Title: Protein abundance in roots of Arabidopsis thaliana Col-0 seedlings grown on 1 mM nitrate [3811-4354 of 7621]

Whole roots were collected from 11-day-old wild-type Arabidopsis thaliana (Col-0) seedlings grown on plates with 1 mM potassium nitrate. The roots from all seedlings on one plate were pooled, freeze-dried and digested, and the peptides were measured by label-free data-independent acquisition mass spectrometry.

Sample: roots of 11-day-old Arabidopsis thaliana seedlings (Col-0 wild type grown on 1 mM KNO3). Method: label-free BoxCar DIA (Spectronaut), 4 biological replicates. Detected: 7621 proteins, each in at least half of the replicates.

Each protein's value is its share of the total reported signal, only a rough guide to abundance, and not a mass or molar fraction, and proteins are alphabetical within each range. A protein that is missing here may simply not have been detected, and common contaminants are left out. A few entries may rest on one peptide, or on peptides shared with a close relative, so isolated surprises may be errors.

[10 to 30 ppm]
  AAPT1, Choline/ethanolaminephosphotransferase 1
  ABCC7, ABC transporter C family member 7
  ABCG22, ABC transporter G family member 22
  ACBP6, Acyl-CoA-binding domain-containing protein 6
  ADF1, Actin-depolymerizing factor 1
  AGO2, Protein argonaute 2
  AHA3, ATPase 3, plasma membrane-type
  AIH, Agmatine deiminase
  ALA4, Probable phospholipid-transporting ATPase 4
  ALA5, Probable phospholipid-transporting ATPase 5
  ALDH3I1, Aldehyde dehydrogenase family 3 member I1, chloroplastic
  ALF4, Aberrant root formation protein 4
  APX5, L-ascorbate peroxidase 5, peroxisomal
  APY2, Apyrase 2
  ARI13, Probable E3 ubiquitin-protein ligase ARI13
  ARID3, AT-rich interactive domain-containing protein 3
  ASE1, Amidophosphoribosyltransferase 1, chloroplastic
  ASK3, Shaggy-related protein kinase gamma
  At1g02020, nitroreductase family protein
  At1g02890, AAA-type ATPase family protein
  At1g03030, P-loop containing nucleoside triphosphate hydrolases superfamily protein
  At1g03760, Prefoldin chaperone subunit family protein
  At1g04680, Probable pectate lyase 1
  At1g04850, ubiquitin-associated (UBA)/TS-N domain-containing protein
  At1g05350, Ubiquitin-like modifier-activating enzyme 5
  At1g07830, ribosomal protein L29 family protein
  At1g08160, Uncharacterized protein At1g08160
  At1g09290, Uncharacterized protein At1g09290
  At1g09490, NAD(P)-binding Rossmann-fold superfamily protein
  At1g16905, Curculin-like (mannose-binding) lectin family protein
  At1g16930, F-box/FBD/LRR-repeat protein At1g16930
  At1g17620, Late embryogenesis abundant (LEA) hydroxyproline-rich glycoprotein family
  At1g18700, DNAJ heat shock N-terminal domain-containing protein
  At1g19130, RmlC-like jelly roll fold protein
  AT1G20225, Thioredoxin superfamily protein
  At1g21370, transmembrane protein
  At1g21780, BTB/POZ domain-containing protein At1g21780
  At1g26550, FKBP-like peptidyl-prolyl cis-trans isomerase family protein
  At1g26750, Small ribosomal subunit protein mS23
  At1g27150, Tetratricopeptide repeat (TPR)-like superfamily protein
  At1g31850, Probable methyltransferase PMT20
  At1g36050, Endoplasmic reticulum vesicle transporter protein
  AT1G49400, Nucleic acid-binding%2C OB-fold-like protein
  At1g50220, Putative B3 domain-containing protein At1g50220
  At1g51580, RNA-binding KH domain-containing protein
  At1g52540, Protein kinase superfamily protein
  At1g54290, Protein translation factor SUI1 homolog 2
  At1g56440, Tetratricopeptide repeat (TPR)-like superfamily protein
  At1g56680, Chitinase family protein
  At1g57700, Protein kinase superfamily protein
  At1g58060, DExH-box ATP-dependent RNA helicase DExH7, chloroplastic
  At1g60770, Large ribosomal subunit protein mL101 (rPPR4)
  At1g61690, phosphoinositide binding protein
  At1g63430, Probable LRR receptor-like serine/threonine-protein kinase At1g63430
  At1g68070, Zinc finger%2C C3HC4 type (RING finger) family protein
  At1g69250, Nuclear transport factor 2 (NTF2) family protein with RNA binding (RRM-RBD-RNP motifs) domain-containing protein
  At1g72480, Lung seven transmembrane receptor family protein
  At1g73240, nucleoporin protein Ndc1-Nup protein
  At1g73620, Pathogenesis-related thaumatin superfamily protein
  At1g74460, GDSL esterase/lipase At1g74460
  At1g75130, cytochrome P450%2C family 721%2C subfamily A%2C polypeptide 1
  AT1G75640, Leucine-rich receptor-like protein kinase family protein
  At1g77260, Probable methyltransferase PMT10
  At1g77550, tubulin-tyrosine ligase
  At1g78200, Probable protein phosphatase 2C 17
  At1g78490, cytochrome P450%2C family 708%2C subfamily A%2C polypeptide 3
  At2g01410, NHL domain-containing protein
  At2g03820, nonsense-mediated mRNA decay NMD3 family protein
  At2g04170, TRAF-like family protein
  At2g04650, ADP-glucose pyrophosphorylase family protein
  At2g04690, Pyridoxamine 5'-phosphate oxidase family protein
  At2g18510, RNA-binding (RRM/RBD/RNP motifs) family protein
  At2g18770, P-loop containing nucleoside triphosphate hydrolases superfamily protein
  At2g20280, Zinc finger CCCH domain-containing protein 21
  At2g20390, cytochrome oxidase complex assembly protein
  At2g20495, Serine/Threonine-kinase
  At2g21190, ER lumen protein retaining receptor family protein
  At2g22400, S-adenosyl-L-methionine-dependent methyltransferases superfamily protein
  At2g25280, AmmeMemoRadiSam system protein B
  At2g26230, Uricase
  At2g33590, NAD(P)-binding Rossmann-fold superfamily protein
  At2g36360, Galactose oxidase/kelch repeat superfamily protein
  At2g37195, acyl-CoA-binding domain protein
  At2g38480, CASP-like protein 4B1
  At2g38840, Guanylate-binding family protein
  AT2G39380, exocyst subunit exo70 family protein H2
  At2g39725, LYR family of Fe/S cluster biogenesis protein
  At2g40980, Protein kinase superfamily protein
  At2g43880, Pectin lyase-like superfamily protein
  At2g44640, TRIGALACTOSYLDIACYLGLYCEROL-like protein
  At2g46540, fiber
  At2g47060, Probable receptor-like protein kinase At2g47060
  At3g03500, TatD related DNase
  At3g03560, Uncharacterized protein
  At3g04500, RNA-binding (RRM/RBD/RNP motifs) family protein
  At3g04780, PITH domain-containing protein At3g04780
  At3g06210, ARM repeat superfamily protein
  At3g06410, Zinc finger CCCH domain-containing protein 34
  At3g07010, Probable pectate lyase 8
  At3g07230, wound-responsive protein-like protein
  At3g08620, KH domain-containing protein At3g08620
  At3g11000, DCD (Development and Cell Death) domain protein
  At3g12030, transmembrane/coiled-coil protein (Protein of unknown function DUF106%2C transmembrane)
  At3g12180, Protein cornichon homolog 1
  At3g12260, NADH dehydrogenase [ubiquinone] 1 alpha subcomplex subunit 6
  At3g13150, Pentatricopeptide repeat-containing protein At3g13150
  At3g13800, Metallo-hydrolase/oxidoreductase superfamily protein
  AT3G14590, Calcium-dependent lipid-binding (CaLB domain) family protein
  At3g15590, Pentatricopeptide repeat-containing protein At3g15590, mitochondrial
  At3g16200, DNA-directed RNA polymerase subunit beta
  At3g17420, Probable receptor-like protein kinase At3g17420
  At3g17900, heat-inducible transcription repressor
  At3g18790, pre-mRNA-splicing factor ISY1-like protein
  At3g19010, 2-oxoglutarate (2OG) and Fe(II)-dependent oxygenase superfamily protein
  At3g19430, late embryogenesis abundant protein-related / LEA protein-like protein
  AT3G19780, hypothetical protein
  At3g20360, TRAF-like family protein
  At3g23540, alpha/beta-Hydrolases superfamily protein
  At3g24040, Core-2/I-branching beta-1%2C6-N-acetylglucosaminyltransferase family protein
  AT3G24160, putative type 1 membrane protein
  At3g25545, trigger factor
  At3g26410, tRNA modification 11 protein
  At3g47110, Putative receptor-like protein kinase At3g47110
  At3g47120, Zinc finger CCCH domain-containing protein 42
  At3g49725, GTP-binding protein At3g49725, chloroplastic
  AT3G49990, Low temperature viability protein
  At3g51890, Clathrin light chain 3
  At3g54760, dentin sialophosphoprotein-like protein
  At3g57790, Pectin lyase-like superfamily protein
  At3g57940, RNA cytidine acetyltransferase 2
  At3g58140, Phenylalanine--tRNA ligase, chloroplastic/mitochondrial
  At3g58520, Ubiquitin carboxyl-terminal hydrolase family protein
  At3g58600, Adaptin ear-binding coat-associated protein 1 NECAP-1
  At3g61480, Quinoprotein amine dehydrogenase%2C beta chain-like%3B RIC1-like guanyl-nucleotide exchange factor
  At3g62140, NEFA-interacting nuclear protein
  At3g63000, NPL4-like protein 1
  AT4G00860, monopolar spindle protein (DUF1138)
  At4g01870, tolB protein-like protein
  AT4G02120, CTP synthase family protein
  AT4G02850, phenazine biosynthesis PhzC/PhzF family protein
  At4g04940, transducin family protein / WD-40 repeat family protein
  At4g08960, phosphotyrosyl phosphatase activator (PTPA) family protein
  At4g10280, RmlC-like cupins superfamily protein
  At4g11160, Translation initiation factor 2%2C small GTP-binding protein
  At4g11410, NAD(P)-binding Rossmann-fold superfamily protein
  At4g12590, ER membrane protein complex subunit-like protein (Protein of unknown function DUF106%2C transmembrane)
  At4g12640, RNA recognition motif (RRM)-containing protein
  At4g14600, Bet1-like protein At4g14600
  AT4G15360, cytochrome P450%2C family 705%2C subfamily A%2C polypeptide 3
  At4g15380, cytochrome P450%2C family 705%2C subfamily A%2C polypeptide 4
  At4g16260, Probable glucan endo-1,3-beta-glucosidase At4g16260
  At4g20390, CASP-like protein 1B2
  At4g22110, Alcohol dehydrogenase-like 5
  At4g22285, Ubiquitin C-terminal hydrolases superfamily protein
  At4g22690, cytochrome P450%2C family 706%2C subfamily A%2C polypeptide 1
  At4g24413, Uncharacterized protein
  At4g25770, alpha/beta-Hydrolases superfamily protein
  At4g28450, WD repeat and SOF domain-containing protein 1
  At4g29120, Probable 3-hydroxyisobutyrate dehydrogenase-like 1, mitochondrial
  At4g30600, signal recognition particle receptor alpha subunit family protein
  At4g31490, Coatomer subunit beta-2
  At4g32605, Mitochondrial glycoprotein family protein
  At4g33400, Vacuolar import/degradation%2C Vid27-related protein
  At4g34480, Glucan endo-1,3-beta-glucosidase 7
  At4g36210, transmembrane/coiled-coil protein (DUF726)
  At4g36680, Small ribosomal subunit protein mL103 (rPPR7)
  At4g36750, Probable NAD(P)H dehydrogenase (quinone) FQR1-like 2
  At4g37320, cytochrome P450%2C family 81%2C subfamily D%2C polypeptide 5
  At4g38370, Phosphoglycerate mutase family protein
  At4g39420, spatacsin carboxy-terminus protein
  At5g01210, HXXXD-type acyl-transferase family protein
  At5g01750, Protein LURP-one-related 15
  At5g01800, saposin B domain-containing protein
  At5g03460, transmembrane protein
  At5g05210, Surfeit locus protein 6
  AT5G06260, TLD-domain containing nucleolar protein
  At5g08420, RNA-binding KH domain-containing protein
  AT5G08540, ribosomal RNA small subunit methyltransferase J
  AT5G08580, Calcium-binding EF hand family protein
  At5g08710, Regulator of chromosome condensation (RCC1) family protein
  AT5G10700, Peptidyl-tRNA hydrolase II (PTH2) family protein
  At5g10780, ER membrane protein complex subunit-like protein
  At5g10950, Tudor/PWWP/MBT superfamily protein
  At5g11640, Thioredoxin superfamily protein
  At5g13850, Nascent polypeptide-associated complex subunit alpha-like protein 3
  At5g14285, TLC domain-containing protein At5g14285
  At5g14600, S-adenosyl-L-methionine-dependent methyltransferases superfamily protein
  At5g15270, RNA-binding KH domain-containing protein
  At5g15710, F-box/kelch-repeat protein At5g15710
  At5g15910, NAD(P)-binding Rossmann-fold superfamily protein
  At5g16120, alpha/beta-Hydrolases superfamily protein
  AT5G16260, RNA binding (RRM/RBD/RNP motifs) family protein
  At5g16890, Exostosin family protein
  AT5G17270, Protein prenylyltransferase superfamily protein
  At5g18200, ADP-glucose phosphorylase
  At5g19630, alpha/beta-Hydrolases superfamily protein
  At5g20200, nucleoporin-like protein
  At5g20600, ribosomal RNA processing-like protein
  At5g23390, polygalacturonase inhibitor (DUF639)
  At5g23510, Uncharacterized protein
  At5g23920, transmembrane protein
  At5g24760, Alcohol dehydrogenase-like 6
  At5g24970, Protein kinase superfamily protein
  At5g27330, Prefoldin chaperone subunit family protein
  At5g27970, ARM repeat superfamily protein
  At5g28040, Probable transcription factor At5g28040
  At5g38000, Zinc-binding dehydrogenase family protein
  At5g38840, SMAD/FHA domain-containing protein
  AT5G40660, ATP12 protein-like protein
  At5g41330, BTB/POZ domain-containing protein At5g41330
  At5g41750, Disease resistance protein (TIR-NBS-LRR class) family
  At5g41940, Ypt/Rab-GAP domain of gyp1p superfamily protein
  At5g44390, Berberine bridge enzyme-like 25
  At5g47310, PPPDE putative thiol peptidase family protein
  At5g49555, FAD/NAD(P)-binding oxidoreductase family protein
  AT5G51150, Mitochondrial import inner membrane translocase subunit Tim17/Tim22/Tim23 family protein
  AT5G51410, LUC7 N terminus domain-containing protein
  At5g53330, Ubiquitin-associated/translation elongation factor EF1B protein
  At5g53770, Nucleotidyltransferase family protein
  At5g55960, transmembrane protein C9orf5 protein
  At5g57460, muniscin carboxy-terminal mu-like domain protein
  AT5G58740, HSP20-like chaperones superfamily protein
  At5g58800, Probable NAD(P)H dehydrogenase (quinone) FQR1-like 3
  At5g59490, Haloacid dehalogenase-like hydrolase (HAD) superfamily protein
  At5g59730, exocyst subunit exo70 family protein H7
  AT5G61190, putative endonuclease or glycosyl hydrolase with C2H2-type zinc finger domain-containing protein
  AT5G63620, GroES-like zinc-binding alcohol dehydrogenase family protein
  At5g64500, Probable sphingolipid transporter spinster homolog 2
  AT5G65760, Serine carboxypeptidase S28 family protein
  At5g65860, ankyrin repeat family protein
  At5g66560, BTB/POZ domain-containing protein At5g66560
  ATE1, Arginyl-tRNA--protein transferase 1
  ATG18F, Autophagy-related protein 18f
  ATHB-4, Homeobox-leucine zipper protein ATHB-4
  ATJ13, Chaperone protein dnaJ 13
  ATJ2, Chaperone protein dnaJ 2
  atpB, ATP synthase subunit beta, chloroplastic
  B'GAMMA, Serine/threonine protein phosphatase 2A 59 kDa regulatory subunit B' gamma isoform
  BEN1, Protein BRI1-5 ENHANCED 1
  BETAC-AD, Beta-adaptin-like protein C
  BGAL5, Beta-galactosidase 5
  BGLU26, Beta-glucosidase 26, peroxisomal
  BHLH35, Transcription factor bHLH35
  BPA1, Binding partner of ACD11 1
  BSL3, Serine/threonine-protein phosphatase BSL3
  BXL2, Probable beta-D-xylosidase 2
  CALS2, Callose synthase 2
  CALS3, Callose synthase 3
  CBL4, Calcineurin B-like protein 4
  CBSCBS2, SNF1-related protein kinase regulatory subunit gamma-1-like
  CCC1, Cation-chloride cotransporter 1
  CCZ1B, Vacuolar fusion protein CCZ1 homolog B
  CDA6, Cytidine deaminase 6
  CDC73, Protein CDC73 homolog
  CDI, Protein CDI
  CDS2, Phosphatidate cytidylyltransferase 2
  CFIS2, Pre-mRNA cleavage factor Im 25 kDa subunit 2
  CHLI1, Magnesium-chelatase subunit ChlI-1, chloroplastic
  CHR17, ISWI chromatin-remodeling complex ATPase CHR17
  CIB22, NADH dehydrogenase [ubiquinone] 1 beta subcomplex subunit 9
  CJD1, Protein CHLOROPLAST J-LIKE DOMAIN 1, chloroplastic
  CKL2, Casein kinase 1-like protein 2
  CKL8, Casein kinase 1-like protein 8
  CKS2, Cyclin-dependent kinases regulatory subunit 2
  CLPD, Chaperone protein ClpD, chloroplastic
  CLPS3, Protein CLP1 homolog
  CLSC5, Probable methyltransferase At1g29790
  CM1, Chorismate mutase 1, chloroplastic
  CML13, Probable calcium-binding protein CML13
  CML26, Probable calcium-binding protein CML26
  CNGC6, Probable cyclic nucleotide-gated ion channel 6
  CNX2, GTP 3',8-cyclase, mitochondrial
  COX15, Heme A synthase COX15
  COX6A, Cytochrome c oxidase subunit 6a, mitochondrial
  CPK13, Calcium-dependent protein kinase 13
  CPK31, Calcium-dependent protein kinase 31
  CPL4, RNA polymerase II C-terminal domain phosphatase-like 4
  CPN10-2, 10 kDa chaperonin 2, chloroplastic
  CpNIFS3, Probable L-cysteine desulfhydrase, chloroplastic
  CRK27, Cysteine-rich receptor-like protein kinase 27
  CRPK1, Cold-responsive protein kinase 1
  CRRSP38, Cysteine-rich repeat secretory protein 38
  CSLD2, Cellulose synthase-like protein D2
  CSN6A, COP9 signalosome complex subunit 6a
  CSN8, COP9 signalosome complex subunit 8
  CSY2, Citrate synthase 2, peroxisomal
  CTL1, Chitinase-like protein 1
  CuAOgamma1, Amine oxidase [copper-containing] gamma 1
  CUV, Pre-mRNA-splicing factor ATP-dependent RNA helicase DEAH7
  CYB561C, Probable transmembrane ascorbate ferrireductase 3
  CYC1-2, Cytochrome c1 2, heme protein, mitochondrial
  CYCLASE2, Cyclase-like protein 2
  CYP18-2, Peptidyl-prolyl cis-trans isomerase CYP18-2
  CYP71B15, Bifunctional dihydrocamalexate synthase/camalexin synthase
  CYP72A14, Cytochrome P450 72A14
  CYP89A2, Cytochrome P450 89A2
  D2HGDH, D-2-hydroxyglutarate dehydrogenase, mitochondrial
  D6PK, Serine/threonine-protein kinase D6PK
  DCP5, Protein decapping 5
  DDL, FHA domain-containing protein DDL
  DEGP9, Protease Do-like 9
  DELTA-ADR, AP-3 complex subunit delta
  DET2, Steroid 5-alpha-reductase DET2
  DHAPRD, Glycerol-3-phosphate dehydrogenase [NAD(+)] 1, chloroplastic
  DIR16, Dirigent protein 16
  DRG3, Developmentally-regulated G-protein 3
  DRMH1, Dormancy-associated protein homolog 1
  DRP1B, Phragmoplastin DRP1B
  DSEL, Phospholipase A1-IIgamma
  ECA3, Calcium-transporting ATPase 3, endoplasmic reticulum-type
  ECI1, Enoyl-CoA delta isomerase 1, peroxisomal
  EER5, Enhanced ethylene response protein 5
  EIF6-2, Eukaryotic translation initiation factor 6-2
  ELF5A-1, Eukaryotic translation initiation factor 5A-1
  ELF5A-3, Eukaryotic translation initiation factor 5A-3
  ELI5, Phenylacetaldehyde synthase
  ELP2, Elongator complex protein 2
  EMB1187, Probable ethanolamine kinase
  EPSIN1, Clathrin interactor EPSIN 1
  EXPA18, Expansin-A18
  EXPA9, Expansin-A9
  FAB1A, 1-phosphatidylinositol-3-phosphate 5-kinase FAB1A
  FAR3, Fatty acyl-CoA reductase 3
  FAR4, Probable fatty acyl-CoA reductase 4
  FAS1, Chromatin assembly factor 1 subunit FAS1
  FAX2, Protein FATTY ACID EXPORT 2, chloroplastic
  FC1, Ferrochelatase-1, chloroplastic/mitochondrial
  FER4, Ferritin-4, chloroplastic
  FIB2, rRNA 2'-O-methyltransferase fibrillarin 2
  FIE, Polycomb group protein FERTILIZATION-INDEPENDENT ENDOSPERM
  FIM5, Fimbrin-5
  FK, Delta(14)-sterol reductase
  FKBP15-1, Peptidyl-prolyl cis-trans isomerase FKBP15-1
  FLA16, Fasciclin-like arabinogalactan protein 16
  FPA, Flowering time control protein FPA
  FTSH3, ATP-dependent zinc metalloprotease FTSH 3, mitochondrial
  GAE1, UDP-glucuronate 4-epimerase 1
  GAE6, UDP-glucuronate 4-epimerase 6
  GAUT1, Polygalacturonate 4-alpha-galacturonosyltransferase
  GAUT4, Probable galacturonosyltransferase 4
  GB1, Guanine nucleotide-binding protein subunit beta
  GC1, Golgin candidate 1
  GDPD5, Glycerophosphodiester phosphodiesterase GDPD5
  GEBPL, GLABROUS1 enhancer-binding protein-like
  GIP1L, GBF-interacting protein 1-like
  GLCAK1, Glucuronokinase 1
  GPAT4, Glycerol-3-phosphate 2-O-acyltransferase 4
  GPAT5, Glycerol-3-phosphate acyltransferase 5
  GPX5, Probable glutathione peroxidase 5
  GRXC2, Glutaredoxin-C2
  GSTL2, Glutathione S-transferase L2, chloroplastic
  GTG2, GPCR-type G protein 2
  HAG3, Elongator complex protein 3
  HDA19, Histone deacetylase 19
  HEMB1, Delta-aminolevulinic acid dehydratase 1, chloroplastic
  HISN1A, ATP phosphoribosyltransferase 1, chloroplastic
  HMG1, 3-hydroxy-3-methylglutaryl-coenzyme A reductase 1
  ILR1, IAA-amino acid hydrolase ILR1
  IMK2, Probably inactive leucine-rich repeat receptor-like protein kinase IMK2
  IMP1A, Mitochondrial ATP-independent inner membrane protease subunit 1a
  INVA, Alkaline/neutral invertase A, mitochondrial
  IPK2b, Inositol polyphosphate multikinase beta
  IPP2, Isopentenyl-diphosphate Delta-isomerase II, chloroplastic
  IQD14, Protein IQ-DOMAIN 14
  ITPK4, Inositol 1,3,4-trisphosphate 5/6-kinase 4
  IWS1, Protein IWS1 homolog 1
  JAL9, Jacalin-related lectin 9
  JOX2, Jasmonate-induced oxygenase 2
  KAPP, Protein phosphatase 2C 70
  KIN14E, Kinesin-like protein KIN-14E
  KIN7E, Kinesin-like protein KIN-7E
  LA1, La protein 1
  LARP1C, La-related protein 1C
  LAX1, Auxin transporter-like protein 1
  LAX3, Auxin transporter-like protein 3
  LHT1, Lysine histidine transporter 1
  LOG7, Cytokinin riboside 5'-monophosphate phosphoribohydrolase LOG7
  LOG8, Cytokinin riboside 5'-monophosphate phosphoribohydrolase LOG8
  LRK10L-1.2, LEAF RUST 10 DISEASE-RESISTANCE LOCUS RECEPTOR-LIKE PROTEIN KINASE-like 1.2
  LRX4, Leucine-rich repeat extensin-like protein 4
  LSF2, Phosphoglucan phosphatase LSF2, chloroplastic
  LSM1B, Sm-like protein LSM1B
  LYSA2, Diaminopimelate decarboxylase 2, chloroplastic
  MAG5, Protein transport protein SEC16A homolog
  MAP65-2, 65-kDa microtubule-associated protein 2
  MBF1A, Multiprotein-bridging factor 1a
  MEE23, Monolignol oxidoreductase AtBBE-like 15
  MEFG2, Elongation factor G-2, mitochondrial
  MET2, DNA (cytosine-5)-methyltransferase 2
  Mge2, GrpE protein homolog 2, mitochondrial
  MIP2, MAG2-interacting protein 2
  ML5, Protein MEI2-like 5
  MLO8, MLO-like protein 8
  MOCS2, Molybdopterin synthase catalytic subunit
  MOS14, Transportin MOS14
  MSI2, WD-40 repeat-containing protein MSI2
  MT-CYB, Cytochrome b
  MTR4, DExH-box ATP-dependent RNA helicase DExH9
  MUR3, Xyloglucan galactosyltransferase MUR3
  NAGK, Acetylglutamate kinase, chloroplastic
  NAGLU, Alpha-N-acetylglucosaminidase
  NAT6, Nucleobase-ascorbate transporter 6
  NHX1, Sodium/hydrogen exchanger 1
  NIFU4, NifU-like protein 4, mitochondrial
  NPG1, Protein NPG1
  NPY5, Phototropic-responsive NPH3 family protein NPY5
  NRPC1, DNA-directed RNA polymerase III subunit 1
  NRPE7, DNA-directed RNA polymerase V subunit 7
  NSH3, Nucleoside hydrolase 3
  NSP5, Thiohydroximate-O-sulfate sulfur/sulfate-lyase (nitrile-forming) NSP5
  NTF2B, Nuclear transport factor 2B
  NUDT19, Nudix hydrolase 19, chloroplastic
  NUP43, Nuclear pore complex protein NUP43
  OEP61, Outer envelope protein 61
  OEP64, Outer envelope protein 64, chloroplastic
  OEP80, Outer envelope protein 80, chloroplastic
  OFUT1, O-fucosyltransferase 1
  OMR1, Threonine dehydratase biosynthetic, chloroplastic
  OVA3, Glutamate--tRNA ligase, chloroplastic/mitochondrial
  PAE5, Pectin acetylesterase 5
  PAP22, Purple acid phosphatase 22
  PARP1, Poly [ADP-ribose] polymerase 1
  PCMP-H80, Pentatricopeptide repeat-containing protein At3g56550
  PCNA2, Proliferating cell nuclear antigen 2
  PDAT1, Phospholipid:diacylglycerol acyltransferase 1
  PER11, Peroxidase 11
  PER8, Peroxidase 8
  PEX11E, Peroxisomal membrane protein 11E
  PGL2, Probable 6-phosphogluconolactonase 2
  PHS2, Alpha-glucan phosphorylase 2, cytosolic
  PILS6, Protein PIN-LIKES 6
  PIP5K8, Phosphatidylinositol 4-phosphate 5-kinase 8
  PKP3, Plastidial pyruvate kinase 3, chloroplastic
  PKS1, Protein PHYTOCHROME KINASE SUBSTRATE 1
  PLDGAMMA2, Phospholipase D gamma 2
  PNC2, Peroxisomal adenine nucleotide carrier 2
  PNG1, Peptide-N(4)-(N-acetyl-beta-glucosaminyl)asparagine amidase
  PP2A5, Serine/threonine-protein phosphatase PP2A-5 catalytic subunit
  PPOX2, Protoporphyrinogen oxidase 2, chloroplastic/mitochondrial
  PRA1B1, PRA1 family protein B1
  PRA1B2, PRA1 family protein B2
  PRA1B4, PRA1 family protein B4
  PRA1F3, PRA1 family protein F3
  PRP31, U4/U6 small nuclear ribonucleoprotein Prp31 homolog
  PUB44, U-box domain-containing protein 44
  PUR7, Phosphoribosylaminoimidazole-succinocarboxamide synthase, chloroplastic
  PUX5, Plant UBX domain-containing protein 5
  QQT2, GPN-loop GTPase QQT2
  RABA2C, Ras-related protein RABA2c
  RAF24, RAF-like serine/threonine-protein kinase 24
  RAN3, GTP-binding nuclear protein Ran-3
  RBOHG, Putative respiratory burst oxidase homolog protein G
  RBP47A, Polyadenylate-binding protein RBP47A
  RBX1A, RING-box protein 1a
  RFC2, Replication factor C subunit 2
  RGLG4, E3 ubiquitin-protein ligase RGLG4
  RGLG5, E3 ubiquitin-protein ligase RGLG5
  RH16, DEAD-box ATP-dependent RNA helicase 16
  RH29, Putative DEAD-box ATP-dependent RNA helicase 29
  RH52, DEAD-box ATP-dependent RNA helicase 52
  RH57, DEAD-box ATP-dependent RNA helicase 57
  RIE1, E3 ubiquitin protein ligase RIE1
  RIN4, RPM1-interacting protein 4
  RLK902, Probable inactive receptor kinase RLK902
  RPL26B, Large ribosomal subunit protein uL24y
  RPL5B, Large ribosomal subunit protein uL18y
  RPN8A, 26S proteasome non-ATPase regulatory subunit 7 homolog A
  RPN8B, 26S proteasome non-ATPase regulatory subunit 7 homolog B
  RPS11C, Small ribosomal subunit protein uS17x
  RPS15AE, Small ribosomal subunit protein uS8my
  RPS17C, Small ribosomal subunit protein eS17x
  RPS17D, Small ribosomal subunit protein eS17w
  RPS28C, Small ribosomal subunit protein eS28x
  RPT4A, 26S proteasome regulatory subunit 10B homolog A
  RRC1, Protein RRC1
  RRS1, Disease resistance protein RRS1
  S-ACP-DES5, Stearoyl-[acyl-carrier-protein] 9-desaturase 5, chloroplastic
  SBT2.4, Subtilisin-like protease SBT2.4
  SCAMP4, Secretory carrier-associated membrane protein 4
  SCC4, Sister chromatid cohesion protein SCC4
  SCL30A, Serine/arginine-rich SC35-like splicing factor SCL30A
  SCPL20, Serine carboxypeptidase-like 20
  SCPL48, Serine carboxypeptidase-like 48
  SD25, G-type lectin S-receptor-like serine/threonine-protein kinase SD2-5
  SEC23B, Protein transport protein SEC23 B
  SERK2, Somatic embryogenesis receptor kinase 2
  SETH6, BTB/POZ domain-containing protein SETH6
  SGS3, Protein SUPPRESSOR OF GENE SILENCING 3
  SGT1B, Protein SGT1 homolog B
  SHM1, Serine hydroxymethyltransferase 1, mitochondrial
  SKI2, DExH-box ATP-dependent RNA helicase DExH11
  SMD1A, Small nuclear ribonucleoprotein SmD1a
  SOK3, Protein SOSEKI 3
  SOT18, Cytosolic sulfotransferase 18
  SPK1, Guanine nucleotide exchange factor SPIKE 1
  SPPL1, Signal peptide peptidase-like 1
  SQD1, UDP-sulfoquinovose synthase, chloroplastic
  SR45, Serine/arginine-rich splicing factor SR45
  SRP14, Signal recognition particle 14 kDa protein
  SRPP, Protein SEED AND ROOT HAIR PROTECTIVE PROTEIN
  STKL1, Transcription factor STKL1
  SUN2, SUN domain-containing protein 2
  SWI3D, SWI/SNF complex subunit SWI3D
  SYNC3, Asparagine--tRNA ligase, cytoplasmic 3
  SYNO, Asparagine--tRNA ligase, chloroplastic/mitochondrial
  SYP51, Syntaxin-51
  SYP81, Syntaxin-81
  TBL9, Protein trichome birefringence-like 9
  TGH, G patch domain-containing protein TGH
  THO2, THO complex subunit 2
  THY-2, Bifunctional dihydrofolate reductase-thymidylate synthase 2
  TIM8, Mitochondrial import inner membrane translocase subunit TIM8
  TIP41L, TIP41-like protein
  TMN7, Transmembrane 9 superfamily member 7
  TNO1, Trans-Golgi network-localized SYP41-interacting protein 1
  TOM3, Tobamovirus multiplication protein 3
  TON1A, Protein TONNEAU 1a
  TOPP3, Serine/threonine-protein phosphatase PP1 isozyme 3
  TPS12, (Z)-gamma-bisabolene synthase 1
  U1A, U1 small nuclear ribonucleoprotein A
  U2A', U2 small nuclear ribonucleoprotein A'
  U2AF35A, Splicing factor U2af small subunit A
  UBL5, Ubiquitin-like protein 5
  UGE2, UDP-glucose 4-epimerase 2
  UGT73B2, UDP-glucosyl transferase 73B2
  UGT76C1, UDP-glycosyltransferase 76C1
  UNI, Disease resistance protein UNI
  UXS5, UDP-glucuronic acid decarboxylase 5
  VAMP724, Vesicle-associated membrane protein 724
  VIR, Protein virilizer homolog
  VPS32.1, Vacuolar protein sorting-associated protein 32 homolog 1
  VPS34, Phosphatidylinositol 3-kinase VPS34
  VPS37-2, Vacuolar protein-sorting-associated protein 37 homolog 2
  VSR1, Vacuolar-sorting receptor 1
  WDR26, WD repeat-containing protein 26 homolog
  WIH1, Protein CYSTEINE-RICH TRANSMEMBRANE MODULE 13
  WIT2, WPP domain-interacting tail-anchored protein 2
  WLIM1, LIM domain-containing protein WLIM1
  XPO1B, Protein EXPORTIN 1B
  XPT, Xylulose 5-phosphate/phosphate translocator, chloroplastic
  XRCC4, DNA repair protein XRCC4
  XTH14, Xyloglucan endotransglucosylase/hydrolase protein 14
  XYLT, Beta-1,2-xylosyltransferase
  YIP4B, Protein YIP4b